## Streptomyces coelicolor NAD(P)-binding domain-containing protein (SCO4633)

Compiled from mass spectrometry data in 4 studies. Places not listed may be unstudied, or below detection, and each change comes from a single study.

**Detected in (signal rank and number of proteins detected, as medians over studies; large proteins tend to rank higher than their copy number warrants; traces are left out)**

• cultured cells [rank 980 of 1900 (2 studies, 840 to 1100)]

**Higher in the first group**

• 65 h vs 33 h after inoculation (after vs before phosphate depletion) [mycelium of Streptomyces coelicolor M1152 from batch fermentations]: 8.8x (n=3)
• strain 2H1I vs wild type [Streptomyces coelicolor colonies grown on SFM agar]: 1.7x (n=3)
• atrA overexpression vs empty vector, both in scbA deletion strain, 27 h [Streptomyces coelicolor A3(2) scbA deletion strains grown on solid 79NG medium]: 32x (n=3)